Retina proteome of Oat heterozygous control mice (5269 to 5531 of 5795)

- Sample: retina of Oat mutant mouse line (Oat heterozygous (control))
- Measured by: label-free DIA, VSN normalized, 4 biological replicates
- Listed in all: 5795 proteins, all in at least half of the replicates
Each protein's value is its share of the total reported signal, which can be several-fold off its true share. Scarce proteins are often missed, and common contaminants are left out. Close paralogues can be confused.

| gene name | accession | description | amount (ppm) |
| --- | --- | --- | --- |
| Dgkz | Q80UP3 | Diacylglycerol kinase zeta | 0.86 |
| Scmh1 | Q8K214 | Polycomb protein SCMH1 | 0.86 |
| Arsa | P50428 | Arylsulfatase A | 0.86 |
| Ankrd34a | B2RW11 | Ankyrin repeat domain 34A | 0.85 |
| Tpcn1 | Q9EQJ0 | Two pore calcium channel protein 1 | 0.85 |
| Rbm42 | Q91V81 | RNA-binding protein 42 | 0.84 |
| Rnaseh2c | Q9CQ18 | Ribonuclease H2 subunit C | 0.84 |
| Pdcd7 | Q9WTY1 | Programmed cell death protein 7 | 0.84 |
| Nudt18 | Q3U2V3 | 8-oxo-dGDP phosphatase NUDT18 | 0.83 |
| Cox20 | Q9D7J4 | Cytochrome c oxidase assembly protein COX20, mitochondrial | 0.83 |
| Spire1 | Q52KF3 | Protein spire homolog 1 | 0.83 |
| H2-L | P01897 | H-2 class I histocompatibility antigen, L-D alpha chain | 0.83 |
| Pex1 | Q5BL07 | Peroxisomal ATPase PEX1 | 0.83 |
| Carnmt1 | Q80UY1 | Carnosine N-methyltransferase | 0.82 |
| Esrrg | P62509 | Estrogen-related receptor gamma | 0.82 |
| Cep41 | Q99NF3 | Centrosomal protein of 41 kDa | 0.82 |
| Talpid3 | E9PV87 | Protein TALPID3 | 0.82 |
| Smc2 | Q8CG48 | Structural maintenance of chromosomes protein 2 | 0.81 |
| Cpne5 | Q8JZW4 | Copine-5 | 0.81 |
| Mettl7a1 | Q8C6B0 | MCG20149, isoform CRA_a | 0.81 |
| Fbxo28 | Q8BIG4 | F-box only protein 28 | 0.81 |
| Sgsm1 | Q8BPQ7 | Small G protein signaling modulator 1 | 0.81 |
| Pon3 | Q62087 | Serum paraoxonase/lactonase 3 | 0.81 |
| Snx29 | Q9D3S3 | Sorting nexin-29 | 0.8 |
| Ctnnbip1 | Q9JJN6 | Beta-catenin-interacting protein 1 | 0.8 |
| Lonp2 | Q9DBN5 | Lon protease homolog 2, peroxisomal | 0.8 |
| Lrrc20 | Q8CI70 | Leucine-rich repeat-containing protein 20 | 0.8 |
| Tcaf1 | Q8BNE1 | TRPM8 channel-associated factor 1 | 0.8 |
| Rlim | Q9WTV7 | E3 ubiquitin-protein ligase RLIM | 0.8 |
| Ttc27 | Q8CD92 | Tetratricopeptide repeat protein 27 | 0.8 |
| Ptprm | P28828 | Receptor-type tyrosine-protein phosphatase mu | 0.79 |
| Tada2b | D3Z4Z0 | Transcriptional adapter | 0.79 |
| Casc3 | Q8K3W3 | Protein CASC3 | 0.79 |
| Syngap1 | F6SEU4 | Ras/Rap GTPase-activating protein SynGAP | 0.79 |
| Ecsit | Q9QZH6 | Evolutionarily conserved signaling intermediate in Toll pathway, mitochondrial | 0.79 |
| Stx18 | Q8VDS8 | Syntaxin-18 | 0.79 |
| Nsun5 | Q8K4F6 | 28S rRNA (cytosine-C(5))-methyltransferase | 0.79 |
| Mrpl15 | Q9CPR5 | Large ribosomal subunit protein uL15m | 0.79 |
| Eif2d | Q61211 | Eukaryotic translation initiation factor 2D | 0.78 |
| Bicra | F8VPZ9 | BRD4-interacting chromatin-remodeling complex-associated protein | 0.78 |
| Lactb2 | Q99KR3 | Endoribonuclease LACTB2 | 0.78 |
| Mcc | E9PWI3 | Mutated in colorectal cancers | 0.78 |
| Rnf31 | Q924T7 | E3 ubiquitin-protein ligase RNF31 | 0.78 |
| Scyl3 | Q9DBQ7 | Protein-associating with the carboxyl-terminal domain of ezrin | 0.77 |
| Wdr20 | Q3UWE6 | MCG14935, isoform CRA_a | 0.77 |
| Med20 | Q9R0X0 | Mediator of RNA polymerase II transcription subunit 20 | 0.77 |
| Zbtb17 | Q60821 | Zinc finger and BTB domain-containing protein 17 | 0.76 |
| Secisbp2l | Q6A098 | Selenocysteine insertion sequence-binding protein 2-like | 0.76 |
| Nherf2 | Q9JHL1 | Na(+)/H(+) exchange regulatory cofactor NHE-RF2 | 0.76 |
| N4bp2 | F8VQG7 | NEDD4-binding protein 2 | 0.75 |
| Rev3l | Q61493 | DNA polymerase zeta catalytic subunit | 0.75 |
| Cdk4 | P30285 | Cyclin-dependent kinase 4 | 0.75 |
| Ube2e2 | Q91W82 | Ubiquitin-conjugating enzyme E2 E2 | 0.75 |
| Kgd4 | Q9CQX8 | Alpha-ketoglutarate dehydrogenase component 4 | 0.75 |
| Tmem181a | A0A338P7C9 | Transmembrane protein 181A | 0.75 |
| Tst | P52196 | Thiosulfate sulfurtransferase | 0.75 |
| Abca1 | P41233 | Phospholipid-transporting ATPase ABCA1 | 0.75 |
| Rap2c | Q8BU31 | Ras-related protein Rap-2c | 0.74 |
| Mki67 | E9PVX6 | Proliferation marker protein Ki-67 | 0.74 |
| Slc29a1 | Q9JIM1 | Equilibrative nucleoside transporter 1 | 0.74 |
| Iqsec2 | Q5DU25 | IQ motif and SEC7 domain-containing protein 2 | 0.74 |
| Nucks1 | Q80XU3 | Nuclear ubiquitous casein and cyclin-dependent kinase substrate 1 | 0.74 |
| Abca8b | Q8K440 | ABC-type organic anion transporter ABCA8B | 0.74 |
| Mrtfa | Q8K4J6 | Myocardin-related transcription factor A | 0.74 |
| Tbc1d4 | Q8BYJ6 | TBC1 domain family member 4 | 0.73 |
| Pakap | O54931 | PALM2-AKAP2 fusion protein | 0.73 |
| Ppip5k2 | Q6ZQB6 | Inositol hexakisphosphate and diphosphoinositol-pentakisphosphate kinase 2 | 0.73 |
| Xiap | Q60989 | E3 ubiquitin-protein ligase XIAP | 0.73 |
| Prickle2 | Q80Y24 | Prickle-like protein 2 | 0.72 |
| Jpt1 | P97825 | Jupiter microtubule associated homolog 1 | 0.72 |
| Crygd | P04342 | Gamma-crystallin D | 0.72 |
| Wipf2 | Q6PEV3 | WAS/WASL-interacting protein family member 2 | 0.72 |
| Tars2 | Q3UQ84 | Threonine--tRNA ligase, mitochondrial | 0.72 |
| Chd9 | Q8BYH8 | Chromodomain-helicase-DNA-binding protein 9 | 0.71 |
| Rpgrip1 | Q9EPQ2 | X-linked retinitis pigmentosa GTPase regulator-interacting protein 1 | 0.71 |
| Zbtb18 | Q9WUK6 | Zinc finger and BTB domain-containing protein 18 | 0.71 |
| Txndc15 | Q6P6J9 | Thioredoxin domain-containing protein 15 | 0.71 |
| Fahd1 | Q8R0F8 | Oxaloacetate tautomerase FAHD1, mitochondrial | 0.71 |
| Txnrd2 | Q9JLT4 | Thioredoxin reductase 2, mitochondrial | 0.71 |
| Acbd6 | Q9D061 | Acyl-CoA-binding domain-containing protein 6 | 0.7 |
| Tbl3 | Q8C4J7 | Transducin beta-like protein 3 | 0.7 |
| LRWD1 | Q8BUI3 | Leucine-rich repeat and WD repeat-containing protein 1 | 0.7 |
| Npcd | F8VQB8 | Neuronal pentraxin chromo domain | 0.69 |
| Cemip2 | Q5FWI3 | Cell surface hyaluronidase | 0.69 |
| Phyh | O35386 | Phytanoyl-CoA dioxygenase, peroxisomal | 0.69 |
| Fam120b | Q6RI63 | Constitutive coactivator of peroxisome proliferator-activated receptor gamma | 0.68 |
| Taf1 | Q80UV9 | Transcription initiation factor TFIID subunit 1 | 0.68 |
| Epg5 | Q80TA9 | Ectopic P granules protein 5 homolog | 0.68 |
| Stx17 | Q9D0I4 | Syntaxin-17 | 0.68 |
| Rpusd2 | Q149F1 | Pseudouridylate synthase RPUSD2 | 0.68 |
| Tanc1 | Q0VGY8 | Protein TANC1 | 0.68 |
| Myrip | Q8K3I4 | Rab effector MyRIP | 0.68 |
| Ice2 | Q3UZ18 | Little elongation complex subunit 2 | 0.68 |
| Plcb3 | P51432 | 1-phosphatidylinositol 4,5-bisphosphate phosphodiesterase beta-3 | 0.67 |
| Zkscan1 | Q8BGS3 | Zinc finger protein with KRAB and SCAN domains 1 | 0.67 |
| Erlin1 | Q91X78 | Erlin-1 | 0.67 |
| Trim26 | Q99PN3 | Tripartite motif-containing protein 26 | 0.67 |
| Mrpl44 | Q9CY73 | Large ribosomal subunit protein mL44 | 0.67 |
| Eif2s3y | Q9Z0N2 | Eukaryotic translation initiation factor 2 subunit 3, Y-linked | 0.67 |
| Myo9a | Q8C170 | Unconventional myosin-IXa | 0.66 |
| Mkln1 | O89050 | Muskelin | 0.66 |
| Cuedc1 | Q8R3V6 | CUE domain-containing protein 1 | 0.66 |
| Pald1 | P70261 | Paladin | 0.66 |
| Dennd4a | E9Q8V6 | DENN/MADD domain-containing 4A | 0.66 |
| Mknk1 | O08605 | MAP kinase-interacting serine/threonine-protein kinase 1 | 0.66 |
| Nt5m | Q8VCE6 | 5'(3')-deoxyribonucleotidase, mitochondrial | 0.65 |
| Grid1 | Q61627 | Glutamate receptor ionotropic, delta-1 | 0.65 |
| Ctsl | P06797 | Procathepsin L | 0.65 |
| Vti1a | O89116 | Vesicle transport through interaction with t-SNAREs homolog 1A | 0.65 |
| Znf768 | Q8R0T2 | Zinc finger protein 768 | 0.65 |
| Pdgfrb | P05622 | Platelet-derived growth factor receptor beta | 0.64 |
| Camkmt | Q3U2J5 | Calmodulin-lysine N-methyltransferase | 0.64 |
| Dym | Q8CHY3 | Dymeclin | 0.64 |
| Dact3 | Q0PHV7 | Dapper homolog 3 | 0.64 |
| Mrpl50 | Q8VDT9 | Large ribosomal subunit protein mL50 | 0.64 |
| Rasa3 | Q60790 | Ras GTPase-activating protein 3 | 0.63 |
| Cxxc5 | Q91WA4 | CXXC-type zinc finger protein 5 | 0.63 |
| Srr | Q9QZX7 | Serine racemase | 0.62 |
| Lpin1 | Q91ZP3 | Phosphatidate phosphatase LPIN1 | 0.62 |
| Panx1 | Q9JIP4 | Pannexin-1 | 0.62 |
| Hacd2 | Q9D3B1 | Very-long-chain (3R)-3-hydroxyacyl-CoA dehydratase 2 | 0.62 |
| Thap12 | Q9CUX1 | 52 kDa repressor of the inhibitor of the protein kinase | 0.62 |
| Nme4 | Q9WV84 | Nucleoside diphosphate kinase, mitochondrial | 0.62 |
| Isy1 | Q69ZQ2 | Pre-mRNA-splicing factor ISY1 homolog | 0.61 |
| Med31 | Q9CXU1 | Mediator of RNA polymerase II transcription subunit 31 | 0.61 |
| Ehhadh | Q9DBM2 | Peroxisomal bifunctional enzyme | 0.61 |
| Armcx1 | Q9CX83 | Armadillo repeat-containing X-linked protein 1 | 0.61 |
| Nfia | Q02780 | Nuclear factor 1 A-type | 0.6 |
| Snx32 | Q80ZJ7 | Sorting nexin-32 | 0.6 |
| Gpatch1 | Q9DBM1 | G patch domain-containing protein 1 | 0.6 |
| Iba57 | Q8CAK1 | Iron-sulfur cluster assembly factor IBA57, mitochondrial | 0.6 |
| Sat2 | Q6P8J2 | Thialysine N-epsilon-acetyltransferase | 0.6 |
| Ankrd11 | E9Q4F7 | Ankyrin repeat domain-containing protein 11 | 0.6 |
| Nhs | B1AV60 | NHS actin-remodeling regulator | 0.6 |
| Cd81 | P35762 | CD81 antigen | 0.59 |
| Atxn1 | P54254 | Ataxin-1 | 0.59 |
| Bfar | Q8R079 | Bifunctional apoptosis regulator | 0.59 |
| Zbtb14 | Q08376 | Zinc finger and BTB domain-containing protein 14 | 0.58 |
| Sirt1 | Q923E4 | NAD-dependent protein deacetylase sirtuin-1 | 0.58 |
| Ercc1 | P07903 | DNA excision repair protein ERCC-1 | 0.58 |
| Tox2 | A2A472 | TOX high mobility group box family member 2 | 0.58 |
| Nat2 | P50295 | Arylamine N-acetyltransferase 2 | 0.58 |
| Znf536 | Q8K083 | Zinc finger protein 536 | 0.58 |
| Prps1l1 | Q8C5R8 | Phosphoribosyl pyrophosphate synthetase 1-like 1 | 0.58 |
| Prcp | Q7TMR0 | Lysosomal Pro-X carboxypeptidase | 0.58 |
| Jarid2 | Q62315 | Protein Jumonji | 0.58 |
| Mrpl20 | Q9CQL4 | Large ribosomal subunit protein bL20m | 0.58 |
| Mvp | Q9EQK5 | Major vault protein | 0.57 |
| Mrps14 | Q9CR88 | Small ribosomal subunit protein uS14m | 0.57 |
| Becn1 | O88597 | Beclin-1 | 0.57 |
| Dop1a | Q8BL99 | Protein DOP1A | 0.56 |
| Ddhd2 | Q80Y98 | Triacylglycerol hydrolase DDHD2 | 0.56 |
| Bsdc1 | Q80Y55 | BSD domain-containing protein 1 | 0.56 |
| Epha5 | Q60629 | Ephrin type-A receptor 5 | 0.56 |
| Nprl2 | Q9WUE4 | GATOR1 complex protein NPRL2 | 0.56 |
| Wdr89 | Q9D0R9 | WD repeat-containing protein 89 | 0.55 |
| Nhlrc3 | Q8CCH2 | NHL repeat-containing protein 3 | 0.55 |
| Znf800 | Q0VEE6 | Zinc finger protein 800 | 0.55 |
| Arhgap23 | Q69ZH9 | Rho GTPase-activating protein 23 | 0.55 |
| Dhx40 | Q6PE54 | Probable ATP-dependent RNA helicase DHX40 | 0.54 |
| Armt1 | A6H630 | Damage-control phosphatase ARMT1 | 0.54 |
| Rpia | P47968 | Ribose-5-phosphate isomerase | 0.54 |
| Eif1ad | Q3THJ3 | Probable RNA-binding protein EIF1AD | 0.54 |
| Irgm1 | Q60766 | Immunity-related GTPase family M protein 1 | 0.54 |
| Miga1 | Q4QQM5 | Mitoguardin 1 | 0.54 |
| Ccnh | Q61458 | Cyclin-H | 0.54 |
| Smg7 | Q5RJH6 | Nonsense-mediated mRNA decay factor SMG7 | 0.54 |
| Fam118b | Q8C569 | Protein FAM118B | 0.54 |
| Tmem231 | Q3U284 | Transmembrane protein 231 | 0.53 |
| Acot1 | O55137 | Acyl-coenzyme A thioesterase 1 | 0.53 |
| Agtpbp1 | Q641K1 | Cytosolic carboxypeptidase 1 | 0.53 |
| Shank1 | D3YZU1 | SH3 and multiple ankyrin repeat domains protein 1 | 0.53 |
| Rpgr | Q9R0X5 | X-linked retinitis pigmentosa GTPase regulator | 0.53 |
| Carmil1 | Q6EDY6 | F-actin-uncapping protein LRRC16A | 0.53 |
| Tle5 | P63002 | TLE family member 5 | 0.53 |
| Xpo6 | Q924Z6 | Exportin-6 | 0.52 |
| Nsmce1 | Q9D720 | Non-structural maintenance of chromosomes element 1 homolog | 0.52 |
| Dip2a | Q8BWT5 | Disco-interacting protein 2 homolog A | 0.52 |
| Prkag2 | Q91WG5 | 5'-AMP-activated protein kinase subunit gamma-2 | 0.51 |
| Slain1 | Q68FF7 | SLAIN motif-containing protein 1 | 0.51 |
| Tmem245 | B1AZA5 | Transmembrane protein 245 | 0.51 |
| Rybp | Q8CCI5 | RING1 and YY1-binding protein | 0.51 |
| Stim2 | P83093 | Stromal interaction molecule 2 | 0.51 |
| Ccdc8 | D3YZV8 | Coiled-coil domain-containing protein 8 homolog | 0.51 |
| Haus5 | Q9D786 | HAUS augmin-like complex subunit 5 | 0.51 |
| Ralbp1 | Q62172 | RalA-binding protein 1 | 0.5 |
| Nup42 | Q8CIC2 | Nucleoporin NUP42 | 0.5 |
| Snx19 | Q6P4T1 | Sorting nexin-19 | 0.5 |
| Cnnm4 | Q69ZF7 | Metal transporter CNNM4 | 0.5 |
| Plppr4 | Q7TME0 | Phospholipid phosphatase-related protein type 4 | 0.49 |
| Rftn1 | Q6A0D4 | Raftlin | 0.49 |
| Rngtt | O55236 | mRNA-capping enzyme | 0.49 |
| Rundc3b | Q6PDC0 | RUN domain-containing protein 3B | 0.49 |
| 2700097O09Rik | Q6PGK3 | RIKEN cDNA 2700097O09 | 0.49 |
| Fv1 | P70213 | Friend virus susceptibility protein 1 | 0.49 |
| Iap | P03975 | IgE-binding protein | 0.48 |
| Urb2 | E9Q7L1 | URB2 ribosome biogenesis 2 homolog (S. cerevisiae) | 0.47 |
| Pik3cb | Q8BTI9 | Phosphatidylinositol 4,5-bisphosphate 3-kinase catalytic subunit beta isoform | 0.47 |
| Ccdc92 | Q8VDN4 | Coiled-coil domain-containing protein 92 | 0.47 |
| Matk | P41242 | Megakaryocyte-associated tyrosine-protein kinase | 0.47 |
| Rhpn2 | Q8BWR8 | Rhophilin-2 | 0.47 |
| Ankrd49 | Q8VE42 | Ankyrin repeat domain-containing protein 49 | 0.47 |
| Mak | Q04859 | Serine/threonine-protein kinase MAK | 0.47 |
| Cep85 | Q8BMK0 | Centrosomal protein of 85 kDa | 0.46 |
| Smcr8 | Q3UMB5 | Guanine nucleotide exchange protein SMCR8 | 0.46 |
| Cavin1 | O54724 | Caveolae-associated protein 1 | 0.46 |
| Tmem160 | Q9D938 | Transmembrane protein 160 | 0.46 |
| Rgl2 | Q61193 | Ral guanine nucleotide dissociation stimulator-like 2 | 0.46 |
| Phactr1 | Q2M3X8 | Phosphatase and actin regulator 1 | 0.46 |
| Lifr | P42703 | Leukemia inhibitory factor receptor | 0.46 |
| Gulo | P58710 | L-gulonolactone oxidase | 0.46 |
| Cnnm3 | Q32NY4 | Metal transporter CNNM3 | 0.45 |
| Utp11 | Q9CZJ1 | Probable U3 small nucleolar RNA-associated protein 11 | 0.45 |
| Gpc6 | Q9R087 | Glypican-6 | 0.45 |
| Ddx55 | Q6ZPL9 | ATP-dependent RNA helicase DDX55 | 0.45 |
| Trim35 | Q8C006 | E3 ubiquitin-protein ligase TRIM35 | 0.45 |
| Rai1 | Q61818 | Retinoic acid-induced protein 1 | 0.45 |
| Ptpro | E9Q612 | Receptor-type tyrosine-protein phosphatase O | 0.45 |
| Inpp5b | Q8K337 | Type II inositol 1,4,5-trisphosphate 5-phosphatase | 0.44 |
| Ptpre | P49446 | Receptor-type tyrosine-protein phosphatase epsilon | 0.44 |
| Lgals3 | P16110 | Galectin-3 | 0.44 |
| Rap2b | P61226 | Ras-related protein Rap-2b | 0.44 |
| Zfc3h1 | B2RT41 | Zinc finger, C3H1-type-containing | 0.44 |
| Mrps16 | Q9CPX7 | Small ribosomal subunit protein bS16m | 0.44 |
| Suco | Q8C341 | SUN domain-containing ossification factor | 0.43 |
| Mfsd10 | Q9D2V8 | Major facilitator superfamily domain-containing protein 10 | 0.43 |
| Bri3bp | Q8BXV2 | BRI3-binding protein | 0.43 |
| Synpo2 | Q91YE8 | Synaptopodin-2 | 0.43 |
| Gm45062 | E0CZ38 | Predicted gene 45062 | 0.43 |
| Rimkla | Q6PFX8 | N-acetylaspartylglutamate synthase A | 0.43 |
| Urb1 | Q571H0 | Nucleolar pre-ribosomal-associated protein 1 | 0.43 |
| Zfp407 | G3UVV3 | MCG1556, isoform CRA_b | 0.43 |
| Oxnad1 | Q8VE38 | Oxidoreductase NAD-binding domain-containing protein 1 | 0.43 |
| Slc4a1ap | E9PX68 | Solute carrier family 4 (anion exchanger), member 1, adaptor protein | 0.42 |
| Taf7 | Q9R1C0 | Transcription initiation factor TFIID subunit 7 | 0.42 |
| Pla2r1 | Q62028 | Secretory phospholipase A2 receptor | 0.42 |
| Hdhd3 | Q9CYW4 | Haloacid dehalogenase-like hydrolase domain-containing protein 3 | 0.41 |
| Sptlc2 | P97363 | Serine palmitoyltransferase 2 | 0.41 |
| Pwwp3a | Q6DID5 | PWWP domain-containing DNA repair factor 3A | 0.41 |
| Rfx3 | P48381 | Transcription factor RFX3 | 0.41 |
| Stard3nl | Q9DCI3 | STARD3 N-terminal-like protein | 0.41 |
| Rreb1 | Q3UH06 | Ras-responsive element-binding protein 1 | 0.41 |
| Focad | A2AKG8 | Focadhesin | 0.4 |
| Dxo | O70348 | Decapping and exoribonuclease protein | 0.4 |
| Crygf | Q9CXV3 | Gamma-crystallin F | 0.4 |
| Pitpnm2 | Q6ZPQ6 | Membrane-associated phosphatidylinositol transfer protein 2 | 0.4 |
| Fnbp1l | Q8K012 | Formin-binding protein 1-like | 0.4 |
| Utp14a | Q640M1 | U3 small nucleolar RNA-associated protein 14 homolog A | 0.4 |
| Q8R092 | Q8R092 | Protein C1orf43 homolog | 0.4 |
| Znf592 | Q8BHZ4 | Zinc finger protein 592 | 0.39 |
| Rb1cc1 | Q9ESK9 | RB1-inducible coiled-coil protein 1 | 0.39 |
| Prkaa2 | Q8BRK8 | 5'-AMP-activated protein kinase catalytic subunit alpha-2 | 0.39 |
| Slc39a11 | Q8BWY7 | Zinc transporter ZIP11 | 0.39 |
| Tmem132e | Q6IEE6 | Transmembrane protein 132E | 0.39 |
| Clec16a | Q80U30 | Protein CLEC16A | 0.39 |
| Lama4 | P97927 | Laminin subunit alpha-4 | 0.39 |
| Zhx2 | Q8C0C0 | Zinc fingers and homeoboxes protein 2 | 0.39 |
| Cd2ap | Q9JLQ0 | CD2-associated protein | 0.38 |
| Mrpl48 | Q8JZS9 | Large ribosomal subunit protein mL48 | 0.38 |
| Dck | P43346 | Deoxycytidine kinase | 0.38 |
| Ero1b | Q8R2E9 | ERO1-like protein beta | 0.38 |
| Trpv2 | Q9WTR1 | Transient receptor potential cation channel subfamily V member 2 | 0.38 |
| Ift81 | O35594 | Intraflagellar transport protein 81 homolog | 0.37 |